## UPB1 Beta-ureidopropionase in Homo sapiens [Q9UBR1]

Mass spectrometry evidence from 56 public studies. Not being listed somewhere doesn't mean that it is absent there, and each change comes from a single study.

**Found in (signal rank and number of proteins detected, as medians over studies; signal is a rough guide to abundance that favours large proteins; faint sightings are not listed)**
  primary hepatocytes: rank 290 of 4900 (3 studies, 260 to 440)
  liver: rank 320 of 4700 (19 studies, middle half 260 to 380)
  hepatocytes: rank 280 of 3500 (7 studies, 160 to 530)
  hepatocyte spheroids: rank 500 of 3200 (3 studies, 390 to 500)
  bile: rank 460 of 2000 (2 studies, 340 to 570)
  liver spheroids: rank 820 of 5900 (1 study)
  metastatic pancreatic ductal adenocarcinoma tumor: rank 1200 of 7000 (1 study)
  liver microtissues: rank 670 of 1300 (1 study)
  kidney tubulointerstitium: rank 1600 of 6800 (1 study)
  blood: rank 640 of 950 (1 study)
  kidney cortex: rank 1500 of 4600 (2 studies, 1500 to 1600)
  kidney: rank 1400 of 3600 (6 studies, 680 to 1600)
  Caco-2 cells: rank 1800 of 4500 (3 studies, 1300 to 2800)
  HepaRG cells: rank 1400 of 2400 (1 study)
  kidney tubules: rank 2300 of 5000 (1 study)
  liver metastasis: rank 3500 of 7000 (1 study)
  Caco-2 cells (Homo sapiens with Severe acute respiratory syndrome coronavirus 2): rank 2900 of 4500 (1 study)

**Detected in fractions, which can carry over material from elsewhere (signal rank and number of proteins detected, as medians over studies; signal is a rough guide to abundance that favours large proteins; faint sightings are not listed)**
  liver, RIPA-soluble fraction: rank 130 of 2200 (1 study)
  primary hepatocytes, culture medium: rank 130 of 870 (1 study)
  liver, microsomes: rank 410 of 3800 (1 study)
  liver, S9 fraction: rank 240 of 850 (1 study)
  liver, RIPA-insoluble fraction: rank 400 of 1600 (1 study)
  liver, low-speed pellet: rank 660 of 3600 (1 study)

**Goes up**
  human KOLF2.1J iPSCs differentiated into neurons in culture; day 7 of neuronal differentiation vs undifferentiated iPSCs: quantified only in day 7 (n=5)
  human KOLF2.1J iPSCs differentiated into neurons in culture; day 10 of neuronal differentiation vs undifferentiated iPSCs: quantified only in day 10 (n=5)
  human KOLF2.1J iPSCs differentiated into neurons in culture; day 14 of neuronal differentiation vs undifferentiated iPSCs: quantified only in day 14 (n=5)
  human KOLF2.1J iPSCs differentiated into neurons in culture; day 21 of neuronal differentiation vs undifferentiated iPSCs: quantified only in day 21 (n=5)
  human KOLF2.1J iPSCs differentiated into neurons in culture; day 28 of neuronal differentiation vs undifferentiated iPSCs: quantified only in day 28 (n=5)
  fresh-frozen tumour tissue from patients with liver or bile duct cancers; hepatocellular carcinoma vs intrahepatic cholangiocarcinoma on normal liver: 5.3x (n=6)

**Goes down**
  high-abundance-protein-depleted serum from adult humans; COVID-19 patients vs healthy controls: 1.4x (n=7)
  differentiated human HepaRG hepatocyte-like cells; high-dose deoxynivalenol vs DMSO vehicle: quantified only in DMSO control (n=4)
  3D spheroids of primary human hepatocytes; serum-free substitute vs fetal bovine serum at seeding, 1 week culture: 2x (n=4)
  human iPSC-derived microglia-like cells; 1000 nM PTN vs untreated: 2.1x (n=4)
  liver tissue from patients with hepatocellular carcinoma; hepatocellular carcinoma tumor vs adjacent non-tumor tissue: 6.2x (n=124)
  formalin-fixed paraffin-embedded liver tissue from patients with hepatocellular carcinoma; lymphocyte-rich hepatocellular carcinoma vs adjacent normal tissue: 3.2x (n=13)
  immune cell-depleted cell pellets (tumor, hepatocyte and stromal cells) from liver tissue of patients with hepatocellular carcinoma; hepatocellular carcinoma tumor vs adjacent non-tumorous liver: 7.3x (n=29)
  RIPA-soluble protein fraction of human liver tissue; severe alcohol-related hepatitis vs healthy liver: 31x (n=11)
  RIPA-soluble protein fraction of human liver tissue; alcohol-related cirrhosis vs healthy liver: 2.6x (n=11)
  RIPA-soluble protein fraction of human liver tissue; severe alcohol-related hepatitis vs alcohol-related cirrhosis: 9.2x (n=12)
  RIPA-insoluble protein fraction of human liver tissue; severe alcohol-related hepatitis vs healthy liver: 3x (n=11)

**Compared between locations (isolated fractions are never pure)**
  Homo sapiens; hepatic stellate cells vs hepatocytes: quantified only in Hepatocytes (n=3)
  Homo sapiens; liver sinusoidal endothelial cells vs hepatocytes: quantified only in Hepatocytes (n=3)